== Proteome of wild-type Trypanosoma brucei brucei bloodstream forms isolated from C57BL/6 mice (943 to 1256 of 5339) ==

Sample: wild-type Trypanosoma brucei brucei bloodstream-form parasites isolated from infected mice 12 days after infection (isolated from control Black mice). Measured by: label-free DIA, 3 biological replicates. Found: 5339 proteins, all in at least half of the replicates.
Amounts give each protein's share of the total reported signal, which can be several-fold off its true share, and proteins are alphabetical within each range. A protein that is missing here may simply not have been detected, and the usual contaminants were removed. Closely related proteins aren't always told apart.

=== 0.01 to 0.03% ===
symbol,description,matched species
Apoa2,Apolipoprotein A-II,Mus musculus
Azgp1,Zinc-alpha-2-glycoprotein,Mus musculus
CFAP43,Cilia- and flagella-associated protein 43,Trypanosoma brucei
Ighv5-12,Immunoglobulin heavy variable 5-12,Mus musculus
Ighv7-1,Immunoglobulin heavy variable 7-1,Mus musculus
Igkv13-84,Immunoglobulin kappa chain variable 13-84,Mus musculus
Igkv6-13,Immunoglobulin kappa variable 6-13,Mus musculus
Igkv8-28,Immunoglobulin kappa variable 8-28,Mus musculus
Igkv9-120,Immunoglobulin kappa chain variable 9-120,Mus musculus
Klkb1,Plasma kallikrein,Mus musculus
P18528,Ig heavy chain V region 6.96,Mus musculus
Retnlg,Resistin-like gamma,Mus musculus
Tb05.5K5.40,"hypothetical protein, conserved",
Tb10.v4.0045,"chrX additional, unordered contigs, prohibitin, putative",
Tb11.02.5420,"NADPH-cytochrome p450 reductase, putative",Trypanosoma brucei
Tb11.0890,"chrXI additional, unordered contigs, epsin, putative",Trypanosoma brucei
Tb11.1240,"methionine aminopeptidase, type I, putative",
Tb11.v5.0129,"variant surface protein (VSG), putative",
Tb11.v5.0199,"universal minicircle sequence binding protein, putative",
Tb11.v5.0246,"eukaryotic translation initiation factor 6, putative",
Tb11.v5.0365,"hypothetical protein, conserved",
Tb11.v5.0624,"retrotransposon hot spot protein (PHS), putative",
Tb11.v5.0710,"Gp63-1 surface protease homolog, putative",
Tb927.1.1500,"conserved protein, unknown function",Trypanosoma brucei
Tb927.1.2120,Calpain-like protein CALP1.3,Trypanosoma brucei
Tb927.1.2260,small myristoylated protein 1-2,Trypanosoma brucei
Tb927.1.3110,"soluble N-ethylmaleimide sensitive factor (NSF) attachment protein, putative",Trypanosoma brucei
Tb927.1.4050,"ser/thr protein phosphatase, putative",Trypanosoma brucei
Tb927.1.5000,Uncharacterized protein,Trypanosoma brucei
Tb927.10.1230,Enriched in surface-labeled proteome protein 23,
Tb927.10.12360,"hypothetical protein, conserved",
Tb927.10.12590,WD40 repeat-containing protein,
Tb927.10.13280,"hypothetical protein, conserved",
Tb927.10.13480,"CAMK/CAMKL family protein kinase, putative",
Tb927.10.1420,"metallo-peptidase, Clan MG, Family M24",
Tb927.10.14320,Flagellum attachment zone protein 9,
Tb927.10.14470,intraflagellar transport protein 140,
Tb927.10.14570,"kinesin motor domain containing protein, putative",
Tb927.10.14610,"leucine-rich repeat protein (LRRP), putative",
Tb927.10.15530,"ABC transport system ATP-binding protein, putative",
Tb927.10.1970,"CHAT domain containing protein, putative",
Tb927.10.210,GPI transamidase component GAA1,
Tb927.10.2240,RNA binding protein,
Tb927.10.2470,"Cleft lip and palate transmembrane protein 1 (CLPTM1), putative",
Tb927.10.2560,mitochondrial malate dehydrogenase,
Tb927.10.2620,"CS domain containing protein, putative",
Tb927.10.2880,"Voltage-dependent calcium channel subunit, putative",
Tb927.10.4040,3-keto-dihydrosphingosine reductase,
Tb927.10.4620,"peptidyl-prolyl cis-trans isomerase, putative",
Tb927.10.4690,"dynein light chain, putative",
Tb927.10.4940,Nuclear Dbf2-related kinase,
Tb927.10.5400,"hypothetical protein, conserved",
Tb927.10.5520,"AmmeMemoRadiSam system protein B, putative",
Tb927.10.6440,phosphomannomutase,
Tb927.10.6780,"vacuolar protein sorting-associated protein 45, putative",
Tb927.10.7020,"acid phosphatase, putative",
Tb927.10.7110,Myo-inositol 1-phosphate synthase,
Tb927.10.7990,"replication factor C subunit 3, putative",
Tb927.10.8030,mitochondrial ATP synthase subunit O,
Tb927.10.8780,"AAA domain containing protein, putative",
Tb927.10.9700,Flagellum attachment zone protein 22,
Tb927.11.10200,"hypothetical protein, conserved",
Tb927.11.10780,"Voltage-dependent anion channel, putative",
Tb927.11.1110,"calpain, putative",
Tb927.11.11210,"paraflagellar rod component, putative",
Tb927.11.11220,"dynein heavy chain, putative",
Tb927.11.11550,"DNA topoisomerase II alpha, putative",
Tb927.11.11590,Eukaryotic translation initiation factor 3 subunit E,
Tb927.11.13130,membrane-bound acid phosphatase 1 precursor,
Tb927.11.13670,"hypothetical protein, conserved",
Tb927.11.1370,Dithiol glutaredoxin 1,
Tb927.11.13750,Ras-related protein Rab4,
Tb927.11.13920,"kinesin-II 85 Kd subunit, putative",
Tb927.11.14220,Regulator of ESAG9-1,
Tb927.11.14750,"PSP1 C-terminal conserved region, putative",
Tb927.11.15150,"1-acyl-sn-glycerol-3-phosphate acyltransferase, putative",
Tb927.11.2260,Eukaryotic translation initiation factor 4E-1,
Tb927.11.2270,"inner dynein arm I1 intermediate chain, axonemal",
Tb927.11.2730,UDP-galactose 4-epimerase,
Tb927.11.2950,Nucleoporin NUP89,
Tb927.11.4130,"ubiquitin-like protein, putative",
Tb927.11.5440,"NADP-dependent malic enzyme, cytosolic",
Tb927.11.6070,"hypothetical protein, conserved",
Tb927.11.6170,"protein transport protein SEC31, putative",
Tb927.11.6390,"START domain containing protein, putative",
Tb927.11.8120,"protein transport protein SEC13, putative",
Tb927.11.8260,carbonic anhydrase-like protein,
Tb927.11.9440,Component of motile flagella 63,
Tb927.11.9470,"ADP-ribosylation factor GTPase activating protein, putative",
Tb927.11.9890,"signal recognition particle receptor alpha subunit, putative",
Tb927.11.9910,"Domain of unknown function (DUF3846)/TPR repeat, putative",
Tb927.2.3280,65 kDa invariant surface glycoprotein,
Tb927.2.4330,"paraflagellar rod protein 5, putative",
Tb927.2.4850,"Phosducin, putative",
Tb927.2.5150,"TPR-repeat protein, putative",
Tb927.3.1060,cAMP Response Protein 4,
Tb927.3.1670,"Cilia- and flagella-associated protein 251, putative",
Tb927.3.1740,"hypothetical protein, conserved",
Tb927.3.1900,"conserved protein, unknown function",
Tb927.3.3820,"hypothetical protein, conserved",
Tb927.3.4190,"endosomal integral membrane protein, putative",
Tb927.3.5430,"hypothetical protein, conserved",
Tb927.3.5500,"DNA-directed RNA polymerase II subunit 3, putative",
Tb927.3.5530,Tb-292 membrane associated protein,
Tb927.3.5540,"dynein intermediate chain WDRD34, putative",
Tb927.3.5580,tryptophanyl-tRNA synthetase,
Tb927.4.1850,"signal recognition particle subunit SRP68, putative",
Tb927.4.1890,"hypothetical protein, conserved",
Tb927.4.2110,"protein phosphatase 2C, putative",
Tb927.4.3480,hypothetical protein,
Tb927.4.3810,"DNA-directed RNA polymerase II subunit 2, putative",
Tb927.4.4370,"hypothetical protein, conserved",
Tb927.4.4490,multidrug resistance protein E,
Tb927.4.5020,DNA-directed RNA polymerase II subunit RPB1,
Tb927.5.1100,peroxisome targeting signal 1 receptor,
Tb927.5.1280,"alanine racemase, putative",
Tb927.5.1360,nucleoside 2-deoxyribosyltransferase,
Tb927.5.1730,Ecotin-like protein 4,Trypanosoma brucei
Tb927.5.1900,"Outer dynein arm docking complex protein 1, putative",
Tb927.5.2770,SET domain protein 15,
Tb927.5.2930,mitochondrial ATP synthase subunit d,
Tb927.5.2960,"phosphoribosylpyrophosphate synthetase, putative",
Tb927.5.3210,small ubiquitin-related modifier,
Tb927.5.3350,"iron superoxide dismutase A, mitochondrial",
Tb927.5.3800,"glutamine hydrolysing (not ammonia-dependent) carbomoyl phosphate synthase, putative",
Tb927.5.3970,"adenylate kinase, putative",
Tb927.5.520,"stomatin-like protein, putative",
Tb927.5.550,"V-type proton ATPase subunit D, putative",
Tb927.6.1080,"hydroxyacylglutathione hydrolase, putative, glyoxalase II",
Tb927.6.1660,"hypothetical protein, conserved",
Tb927.6.2230,RGG protein,
Tb927.6.2790,L-threonine 3-dehydrogenase,
Tb927.6.3630,Sphingosine-1-phosphate lyase,
Tb927.6.3890,"replication factor C, subunit 2, putative",
Tb927.6.4710,"calmodulin, putative",
Tb927.6.4740,"importin-alpha re-exporter protein, putative, cellular apoptosis susceptibility protein, putative",
Tb927.6.4800,"tetratricopeptide repeat, putative",
Tb927.6.5050,"V-type ATPase, C subunit, putative",
Tb927.6.840,Flagellum attachment zone protein 29,
Tb927.7.1670,Eukaryotic translation initiation factor 4E type 6,
Tb927.7.2100,GMP synthase [glutamine-hydrolysing],
Tb927.7.3410,centrin-4,
Tb927.7.3420,"peptidyl-prolyl cis-trans isomerase, putative",
Tb927.7.4460,"von Willebrand factor type A domain containing protein, putative",
Tb927.7.5160,deoxyuridine triphosphatase,
Tb927.8.1440,"maoC-like dehydratase, putative",
Tb927.8.1710,"protein phosphatase 2A, regulatory subunit B, putative, phosphotyrosyl phosphate activator protein, putative",
Tb927.8.2650,Mitoribosomal SSU assembly factor 20,
Tb927.8.2820,"hypothetical protein, conserved",
Tb927.8.3840,"hypothetical protein, conserved",
Tb927.8.4060,"Flagellum adhesion protein 2, putative",
Tb927.8.4610,Ras-related protein RabX1,
Tb927.8.4640,cAMP response protein 9,
Tb927.8.5230,"peptidyl-prolyl cis-trans isomerase, putative",
Tb927.8.5510,"apurinic/apyrimidinic endonuclease, putative",
Tb927.8.570,proteasome regulatory non-ATP-ase subunit 10,
Tb927.8.6760,"translationally-controlled tumor protein homolog, putative",
Tb927.8.8030,"emp24/gp25L/p24 family/GOLD, putative",
Tb927.8.820,"VID27 cytoplasmic protein, putative",
Tb927.9.10560,Archaic Translocase of outer membrane 19 kDa subunit,
Tb927.9.11100,cAMP-dependent protein kinase catalytic subunit 1,
Tb927.9.11940,"replication factor A protein 3, putative",
Tb927.9.12300,"replication factor C, subunit 3, putative",
Tb927.9.13320,"hypothetical protein, conserved",
Tb927.9.13520,Importin 1,
Tb927.9.14430,Casein kinase II,
Tb927.9.1750,"Fibronectin type III domain containing protein, putative",
Tb927.9.2590,"hypothetical protein, conserved",
Tb927.9.3820,"syntaxin, putative",
Tb927.9.5440,"actin, putative",
Tb927.9.6370,"MFS transporter, putative",
Tb927.9.7720,predicted tetratricopeptide repeat protein,
Tb927.9.8000,"ubiquitin-protein ligase, putative, ubiquitin carrier protein, putative, ubiquitin-conjugating enzyme E2, putative",
Tb927.9.8100,"nascent polypeptide associated complex subunit, putative",
Tb927.9.9520,"zinc finger protein family member, putative",
Tb927.9.9840,"lipoic acid containing carrier protein, putative",
Tpi1,Triosephosphate isomerase,Mus musculus
ZC3H20,RNA-binding protein ZC3H20,Trypanosoma brucei

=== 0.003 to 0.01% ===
gene,protein name,matched species
Apon,Apolipoprotein N,Mus musculus
B2m,Beta-2-microglobulin,Mus musculus
CFAP44,Cilia- and flagella-associated protein 44,Trypanosoma brucei
ELO1,Fatty acid elongase 1,Trypanosoma brucei
ELO2,Fatty acid elongase 2,Trypanosoma brucei
Igha,Immunoglobulin heavy constant alpha,Mus musculus
Ighv5-17,Immunoglobulin heavy variable 5-17,Mus musculus
Igkv3-7,Immunoglobulin kappa variable 3-7,Mus musculus
P06330,Ig heavy chain V region AC38 205.12,Mus musculus
Pglyrp2,N-acetylmuramoyl-L-alanine amidase,Mus musculus
Pltp,Phospholipid transfer protein,Mus musculus
Rbp4,Retinol-binding protein 4,Mus musculus
Saa4,Serum amyloid A-4 protein,Mus musculus
Tb10.v4.0040,"mRNA capping methyltransferase, putative, chrX additional, unordered contigs",
Tb11.v5.0169,"EF-hand domain pair, putative",
Tb11.v5.0171,"5'-3' exonuclease XRNA, putative",
Tb11.v5.0218,"hypothetical protein, conserved",
Tb11.v5.0366,"hypothetical protein, conserved",
Tb11.v5.0626,"protein kinase, putative",
Tb11.v5.0671,"protein kinase A catalytic subunit, putative",
Tb927.1.1380,"serine/threonine protein phosphatase 2A regulatory subunit, putative",Trypanosoma brucei
Tb927.1.2210,"nucleosome assembly protein (NAP), putative",Trypanosoma brucei
Tb927.1.3300,"Myotubularin-related protein, putative",Trypanosoma brucei
Tb927.10.12330,"zinc finger protein family member, putative",
Tb927.10.12500,"P-type H+-ATPase, putative",
Tb927.10.13290,ethanolamine phosphotransferase (EPT),
Tb927.10.13930,"phosphatidic acid phosphatase, putative",
Tb927.10.13950,"tubulin-specific chaperone, putative",
Tb927.10.13960,paralyzed flagella protein 20,
Tb927.10.15000,"hypothetical protein, conserved",
Tb927.10.15440,"hypothetical protein, conserved",
Tb927.10.3150,"N-acetyltransferase, putative",
Tb927.10.3500,splicing factor u2af 65 kda subunit,
Tb927.10.5790,"hypothetical protein, conserved",
Tb927.10.6630,"ATP-dependent RNA helicase DBP2A, putative",
Tb927.10.7740,protein transport protein SEC23,
Tb927.10.7880,"Sperm tail/Sperm tail C-terminal domain containing protein, putative",
Tb927.10.8640,"Galactose oxidase, central domain containing protein, putative",
Tb927.10.8720,"CCR4-NOT transcription complex subunit 10, putative",
Tb927.10.9910,"PSP1 C-terminal conserved region, putative",
Tb927.11.1020,"ribokinase, putative",
Tb927.11.10330,regulator of chromosome condensation 1-like protein,
Tb927.11.10430,"dynein regulatory complex protein 9, putative",
Tb927.11.10510,"ubiquinone biosynthesis methyltransferase, putative",
Tb927.11.10690,"hypothetical protein, conserved",
Tb927.11.11435,"dynein light chain type 1, putative",
Tb927.11.14210,"cysteine peptidase, putative",
Tb927.11.14360,mitochondrial carrier protein,
Tb927.11.14590,G5-interacting protein,
Tb927.11.15950,"amino acid transporter, putative",
Tb927.11.15990,Nucleoporin NUP109,
Tb927.11.16400,"kinetoplast-associated protein 3, putative",
Tb927.11.1820,"translation initiation factor eIF2B delta subunit, putative",
Tb927.11.1960,"leucine-rich repeat protein (LRRP), putative",
Tb927.11.2340,"hypothetical protein, conserved",
Tb927.11.2520,UDP-n-acetylglucosamine pyrophosphorylase,
Tb927.11.3000,"60S ribosomal protein L37, putative",
Tb927.11.3280,"Kinesin-13 5, putative",
Tb927.11.3790,"hypothetical protein, conserved",
Tb927.11.4290,40S ribosomal protein S12,
Tb927.11.5140,"ubiquitin carboxyl-terminal hydrolase, putative",
Tb927.11.5290,mitochondrial carrier protein,
Tb927.11.5680,"dynein light chain 1, axonemal",
Tb927.11.610,"hypothetical protein, conserved",
Tb927.11.7940,"calmodulin, putative",
Tb927.11.9670,"aminomethyltransferase, mitochondrial, putative",
Tb927.11.9880,"Protein of unknown function (DUF2009), putative",
Tb927.2.1700,Enriched in surface-labeled proteome protein 10,
Tb927.2.240,"retrotransposon hot spot protein 5 (RHS5), putative",
Tb927.2.370,"retrotransposon hot spot protein 1 (RHS1), putative",
Tb927.2.4060,Dynein intermediate chain 138,
Tb927.2.5270,"dynein heavy chain, putative",
Tb927.3.1690,mitochondrial ATP synthase subunit f,
Tb927.3.1920,General negative regulator of transcription subunit 5,
Tb927.3.3900,"carnitine O-palmitoyltransferase II, putative",
Tb927.3.4630,"UDP-glucose:glycoprotein glucosyltransferase, putative",
Tb927.3.4660,"WD domain, G-beta repeat, putative",
Tb927.4.1020,"serine-palmitoyl-CoA transferase, putative",
Tb927.4.1230,hypothetical protein,
Tb927.4.2600,SUMO-interacting motif-containing protein,
Tb927.4.3350,"Carnosine N-methyltransferase, putative",
Tb927.4.380,"WD domain, G-beta repeat, putative",
Tb927.4.4660,"Protein of unknown function DUF84, putative",
Tb927.4.5000,Flagellum attachment zone protein 28,
Tb927.5.1690,"hypothetical protein, conserved",
Tb927.5.2270,Component of motile flagella 44,
Tb927.5.3510,"structural maintenance of chromosome 3 , putative",
Tb927.5.930,NADH-dependent fumarate reductase,
Tb927.5.960,atpase family aaa domain-containing protein 1,
Tb927.6.1470,"hypothetical protein, conserved",
Tb927.6.1730,"hypothetical protein, conserved",
Tb927.6.2090,phosphoinositide-specific phospholipase C-like,
Tb927.6.2700,small nuclear ribonucleoprotein Sm-E,
Tb927.6.3150,Hydin,
Tb927.6.3650,"ADP-ribosylation factor-like protein 3C, putative",
Tb927.6.4950,Protein mago nashi homolog,
Tb927.6.600,CCR4-associated factor 1,
Tb927.6.930,metacaspase MCA3,
Tb927.7.2300,Nucleoporin NUP132,
Tb927.7.2400,"tyrosyl-tRNA synthetase, putative",
Tb927.7.3040,F-box and WD40 domain containing protein,
Tb927.7.3880,Basal body protein,
Tb927.7.5480,dihydrofolate reductase-thymidylate synthase,
Tb927.7.5660,"Outer dynein arm docking complex protein 2, putative",
Tb927.7.5700,peripherally associated ATOM36,
Tb927.7.5840,"hypothetical protein, conserved",
Tb927.7.5920,"mercaptopyruvate sulfurtransferase, putative",
Tb927.7.6890,"methyltransferase domain containing protein, putative",
Tb927.7.6980,"Mono-functional DNA-alkylating methyl methanesulfonate N-term/CPSF A subunit region, putative",
Tb927.7.7250,"Ankyrin repeats (3 copies), putative",
Tb927.7.760,"hypothetical protein, conserved",
Tb927.7.920,Inner arm dynein 5-1,
Tb927.8.1200,vacuolar-type Ca2+-ATPase 2,
Tb927.8.1560,"hypothetical protein, conserved",
Tb927.8.2120,"hypothetical protein, conserved",
Tb927.8.4870,Component of motile flagella 6,
Tb927.8.5030,"TRAPP, putative, trafficking protein particle complex subunit 3, putative, transport protein particle (TRAPP) component, Bet3, putative",
Tb927.8.5940,"hypothetical protein, conserved",
Tb927.8.6430,"hypothetical protein, conserved",
Tb927.8.6920,"hypothetical protein, conserved",
Tb927.8.7020,Peptidase 1,
Tb927.8.7790,"zinc finger domain, LSD1 subclass, putative",
Tb927.8.7890,"receptor-type adenylate cyclase GRESAG 4, putative",
Tb927.9.10890,"Regulatory subunit of type II PKA R-subunit, putative",
Tb927.9.11640,"hypothetical protein, conserved",
Tb927.9.12070,"hypothetical protein, conserved",
Tb927.9.12730,"chaperone protein DnaJ, putative",
Tb927.9.12830,"hypothetical protein, conserved",
Tb927.9.14240,Nucleoporin NUP82,
Tb927.9.1780,"sec1 family transport protein, putative",
Tb927.9.1960,"nitrilase, putative",
Tb927.9.1980,"hypothetical protein, conserved",
Tb927.9.4520,Mitochondrial-processing peptidase subunit beta,
Tb927.9.7320,"expression site-associated gene 11 (ESAG11) protein, putative",
Tb927.9.8450,UMP/CMP kinase,
TTC29,Tetratricopeptide repeat protein 29,Trypanosoma brucei